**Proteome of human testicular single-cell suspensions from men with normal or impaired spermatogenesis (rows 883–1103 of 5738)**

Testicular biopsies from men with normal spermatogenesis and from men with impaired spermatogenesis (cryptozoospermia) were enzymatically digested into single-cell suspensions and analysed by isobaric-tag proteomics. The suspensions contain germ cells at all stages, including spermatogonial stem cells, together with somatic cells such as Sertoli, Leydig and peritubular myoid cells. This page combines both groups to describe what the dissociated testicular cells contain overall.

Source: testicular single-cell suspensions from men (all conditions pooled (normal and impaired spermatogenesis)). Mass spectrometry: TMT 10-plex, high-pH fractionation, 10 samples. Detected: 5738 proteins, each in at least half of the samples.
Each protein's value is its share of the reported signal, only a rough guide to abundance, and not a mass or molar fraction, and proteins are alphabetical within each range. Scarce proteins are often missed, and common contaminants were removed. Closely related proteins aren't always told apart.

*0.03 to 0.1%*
- ARF5 – ADP-ribosylation factor 5
- ART3 – Ecto-ADP-ribosyltransferase 3
- CEP170 – Centrosomal protein of 170 kDa
- ERP44 – Endoplasmic reticulum resident protein 44
- MACROH2A2 – Core histone macro-H2A.2
- MAP7D2 – MAP7 domain-containing protein 2
- RACK1 – Small ribosomal subunit protein RACK1
- RBM17 – Splicing factor 45
- SLC25A24 – Mitochondrial adenyl nucleotide antiporter SLC25A24
- TRIM36 – E3 ubiquitin-protein ligase TRIM36
- TUBGCP2 – Gamma-tubulin complex component 2
- UBE3C – Ubiquitin-protein ligase E3C
- UBLCP1 – Ubiquitin-like domain-containing CTD phosphatase 1

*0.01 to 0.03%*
- AARSD1 – Alanyl-tRNA editing protein Aarsd1
- ABCA8 – ABC-type organic anion transporter ABCA8
- AHCTF1 – Protein ELYS
- AKR1A1 – Aldo-keto reductase family 1 member A1
- AKR7A2 – Aflatoxin B1 aldehyde reductase member 2
- ALDH3A2 – Aldehyde dehydrogenase family 3 member A2
- ANKLE2 – Ankyrin repeat and LEM domain-containing protein 2
- AP1M1 – AP-1 complex subunit mu-1
- AP2M1 – AP-2 complex subunit mu
- AP3B1 – AP-3 complex subunit beta-1
- ARGLU1 – Arginine and glutamate-rich protein 1
- ARHGDIA – Rho GDP-dissociation inhibitor 1
- ARPC2 – Actin-related protein 2/3 complex subunit 2
- ATP5F1C – ATP synthase F(1) complex subunit gamma, mitochondrial
- BANF1 – Barrier-to-autointegration factor
- BAZ1B – Tyrosine-protein kinase BAZ1B
- BLMH – Bleomycin hydrolase
- BUB3 – Mitotic checkpoint protein BUB3
- BZW1 – eIF5-mimic protein 2
- CAMK2D – Calcium/calmodulin-dependent protein kinase type II subunit delta
- CBY2 – Protein chibby homolog 2
- CDC73 – Parafibromin
- CDK5RAP3 – CDK5 regulatory subunit-associated protein 3
- CHCHD3 – MICOS complex subunit MIC19
- CHKB – Choline/ethanolamine kinase
- CHMP4B – Charged multivesicular body protein 4b
- CHORDC1 – Cysteine and histidine-rich domain-containing protein 1
- CLASP1 – CLIP-associating protein 1
- CMAS – N-acylneuraminate cytidylyltransferase
- CMPK1 – UMP-CMP kinase
- COG3 – Conserved oligomeric Golgi complex subunit 3
- COL1A2 – Collagen alpha-2(I) chain
- COL6A3 – Collagen alpha-3(VI) chain
- CORO1C – Coronin-1C
- COX4I1 – Cytochrome c oxidase subunit 4 isoform 1, mitochondrial
- CROCC – Rootletin
- CSTB – Cystatin-B
- CSTF2T – Cleavage stimulation factor subunit 2 tau variant
- CSTF3 – Cleavage stimulation factor subunit 3
- CT45A10/CT45A2/CT45A9/… – Cancer/testis antigen family 45 member A10
- CYB5R1 – NADH-cytochrome b5 reductase 1
- CYFIP1 – Cytoplasmic FMR1-interacting protein 1
- CYP11A1 – Cholesterol side-chain cleavage enzyme, mitochondrial
- CYRIB – CYFIP-related Rac1 interactor B
- CZIB – CXXC motif containing zinc binding protein
- DDHD1 – Phospholipase DDHD1
- DNAJC3 – DnaJ homolog subfamily C member 3
- DST – Dystonin
- EEF1E1 – Eukaryotic translation elongation factor 1 epsilon-1
- EFL1 – Elongation factor-like GTPase 1
- EIF2S2 – Eukaryotic translation initiation factor 2 subunit 2
- EIF3D – Eukaryotic translation initiation factor 3 subunit D
- EIF3G – Eukaryotic translation initiation factor 3 subunit G
- EIF3J – Eukaryotic translation initiation factor 3 subunit J
- EIF4A2 – Eukaryotic initiation factor 4A-II
- EIF5 – Eukaryotic translation initiation factor 5
- ELOC – Elongin-C
- ENAH – Protein enabled homolog
- EPB41L3 – Band 4.1-like protein 3
- EPS15 – Epidermal growth factor receptor substrate 15
- ETFB – Electron transfer flavoprotein subunit beta
- EXOSC10 – Exosome complex component 10
- FAM120A – Constitutive coactivator of PPAR-gamma-like protein 1
- FANCI – Fanconi anemia group I protein
- G3BP1 – Ras GTPase-activating protein-binding protein 1
- G3BP2 – Ras GTPase-activating protein-binding protein 2
- GCC2 – GRIP and coiled-coil domain-containing protein 2
- GGH – Gamma-glutamyl hydrolase
- GIGYF2 – GRB10-interacting GYF protein 2
- GKAP1 – G kinase-anchoring protein 1
- GSPT1 – Eukaryotic peptide chain release factor GTP-binding subunit ERF3A
- GSS – Glutathione synthetase
- GTF2I – General transcription factor II-I
- H1-10 – Histone H1.10
- HDDC2 – 5'-deoxynucleotidase HDDC2
- HNRNPAB – Heterogeneous nuclear ribonucleoprotein A/B
- HNRNPH3 – Heterogeneous nuclear ribonucleoprotein H3
- HNRNPLL – Heterogeneous nuclear ribonucleoprotein L-like
- HSD17B10 – 3-hydroxyacyl-CoA dehydrogenase type-2
- HTATSF1 – 17S U2 SnRNP complex component HTATSF1
- IDH3A – Isocitrate dehydrogenase [NAD] subunit alpha, mitochondrial
- IFT172 – Intraflagellar transport protein 172 homolog
- IGF2R – Cation-independent mannose-6-phosphate receptor
- ILK – Scaffold protein ILK
- IMPDH2 – Inosine-5'-monophosphate dehydrogenase 2
- IPO4 – Importin-4
- IQCN – IQ domain-containing protein N
- ITGA9 – Integrin alpha-9
- LARP1B – La-related protein 1B
- LRRC40 – Leucine-rich repeat-containing protein 40
- MAOB – Amine oxidase [flavin-containing] B
- MAP1A – Microtubule-associated protein 1A
- MCM2 – DNA replication licensing factor MCM2
- MCM7 – DNA replication licensing factor MCM7
- MLEC – Malectin
- MON2 – Protein MON2 homolog
- MSH2 – DNA mismatch repair protein Msh2
- MTPN – Myotrophin
- MYG1 – MYG1 exonuclease
- MYL6 – Myosin light polypeptide 6
- NAP1L4 – Nucleosome assembly protein 1-like 4
- NEXN – Nexilin
- NIPBL – Nipped-B-like protein
- NOP56 – Nucleolar protein 56
- NOP58 – Nucleolar protein 58
- NUDCD3 – NudC domain-containing protein 3
- ODF2 – Outer dense fiber protein 2
- ORC2 – Origin recognition complex subunit 2
- OSBPL8 – Oxysterol-binding protein-related protein 8
- PARN – Poly(A)-specific ribonuclease PARN
- PCCA – Propionyl-CoA carboxylase alpha chain, mitochondrial
- PDCD11 – Protein RRP5 homolog
- PDCD4 – Programmed cell death protein 4
- PDHA1 – Pyruvate dehydrogenase E1 component subunit alpha, somatic form, mitochondrial
- PDHX – Pyruvate dehydrogenase protein X component, mitochondrial
- PELP1 – Proline-, glutamic acid- and leucine-rich protein 1
- PITPNA – Phosphatidylinositol transfer protein alpha isoform
- PLIN4 – Perilipin-4
- PPP1R2 – Protein phosphatase inhibitor 2
- PPP4R3A – Serine/threonine-protein phosphatase 4 regulatory subunit 3A
- PRPF31 – U4/U6 small nuclear ribonucleoprotein Prp31
- PRXL2A – Peroxiredoxin-like 2A
- PSAP – Prosaposin
- PSMA7 – Proteasome subunit alpha type-7
- PSMC4 – 26S proteasome regulatory subunit 6B
- PSMD14 – 26S proteasome non-ATPase regulatory subunit 14
- PSMD6 – 26S proteasome non-ATPase regulatory subunit 6
- PSMG1 – Proteasome assembly chaperone 1
- PTGES3 – Prostaglandin E synthase 3
- PTMA – Prothymosin alpha
- RAB14 – Ras-related protein Rab-14
- RAB6A – Ras-related protein Rab-6A
- RANBP1 – Ran-specific GTPase-activating protein
- RAP1GDS1 – Rap1 GTPase-GDP dissociation stimulator 1
- RBBP7 – Histone-binding protein RBBP7
- RBM39 – RNA-binding protein 39
- RBMXL2 – RNA-binding motif protein, X-linked-like-2
- RCN1 – Reticulocalbin-1
- REXO5 – RNA exonuclease 5
- RMDN3 – Regulator of microtubule dynamics protein 3
- RPAP3 – RNA polymerase II-associated protein 3
- RPL28 – Large ribosomal subunit protein eL28
- RPL7 – Large ribosomal subunit protein uL30
- RPLP0/RPLP0P6 – Large ribosomal subunit protein uL10
- RPLP2 – Large ribosomal subunit protein P2
- RPS13 – Small ribosomal subunit protein uS15
- RPS18 – Small ribosomal subunit protein uS13
- RPS4Y1 – Small ribosomal subunit protein eS4, Y isoform 1
- RPS9 – Small ribosomal subunit protein uS4
- RSU1 – Ras suppressor protein 1
- SART1 – U4/U6.U5 tri-snRNP-associated protein 1
- SDHB – Succinate dehydrogenase [ubiquinone] iron-sulfur subunit, mitochondrial
- SEC23A – Protein transport protein Sec23A
- SEC24C – Protein transport protein Sec24C
- SF1 – Splicing factor 1
- SF3A2 – Splicing factor 3A subunit 2
- SFXN1 – Sideroflexin-1
- SLC2A14 – Solute carrier family 2, facilitated glucose transporter member 14
- SMARCC1 – SWI/SNF complex subunit SMARCC1
- SNRPA1 – U2 small nuclear ribonucleoprotein A'
- SNX6 – Sorting nexin-6
- SORBS2 – Sorbin and SH3 domain-containing protein 2
- SPA17 – Sperm surface protein Sp17
- SRI – Sorcin
- SRSF4 – Serine/arginine-rich splicing factor 4
- SRSF9 – Serine/arginine-rich splicing factor 9
- SSRP1 – FACT complex subunit SSRP1
- STAM2 – Signal transducing adapter molecule 2
- STAT3 – Signal transducer and activator of transcription 3
- STAT5A – Signal transducer and activator of transcription 5A
- STOML2 – Stomatin-like protein 2, mitochondrial
- STX12 – Syntaxin-12
- SUMF2 – Inactive C-alpha-formylglycine-generating enzyme 2
- SUMO2 – Small ubiquitin-related modifier 2
- SVIL – Supervillin
- TBC1D15 – TBC1 domain family member 15
- TCERG1 – Transcription elongation regulator 1
- TERF2IP – Telomeric repeat-binding factor 2-interacting protein 1
- TGOLN2 – Trans-Golgi network integral membrane protein 2
- THYN1 – Thymocyte nuclear protein 1
- TIMM44 – Mitochondrial import inner membrane translocase subunit TIM44
- TMPO – Lamina-associated polypeptide 2, isoform alpha
- TMX1 – Thioredoxin-related transmembrane protein 1
- TMX4 – Thioredoxin-related transmembrane protein 4
- TPD52L2 – Tumor protein D54
- TPM4 – Tropomyosin alpha-4 chain
- TPT1 – Translationally-controlled tumor protein
- TRIM25 – E3 ubiquitin/ISG15 ligase TRIM25
- TSG101 – Tumor susceptibility gene 101 protein
- TSPYL5 – Testis-specific Y-encoded-like protein 5
- TUBA1A/TUBA1B – Tubulin alpha-1A chain
- TUBB – Tubulin beta chain
- TXNDC2 – Thioredoxin domain-containing protein 2
- TXNRD3 – Thioredoxin reductase 3
- U2AF2 – Splicing factor U2AF 65 kDa subunit
- UBE2N/UBE2NL – Ubiquitin-conjugating enzyme E2 N
- UBE2O – (E3-independent) E2 ubiquitin-conjugating enzyme
- UBE3A – Ubiquitin-protein ligase E3A
- UBFD1 – Ubiquitin domain-containing protein UBFD1
- UCHL3 – Ubiquitin carboxyl-terminal hydrolase isozyme L3
- UGGT2 – UDP-glucose:glycoprotein glucosyltransferase 2
- USP11 – Ubiquitin carboxyl-terminal hydrolase 11
- USP39 – Ubiquitin carboxyl-terminal hydrolase 39
- USP47 – Ubiquitin carboxyl-terminal hydrolase 47
- VBP1 – Prefoldin subunit 3
- XRN2 – 5'-3' exoribonuclease 2
- YBX1 – Y-box-binding protein 1
- YTHDC2 – 3'-5' RNA helicase YTHDC2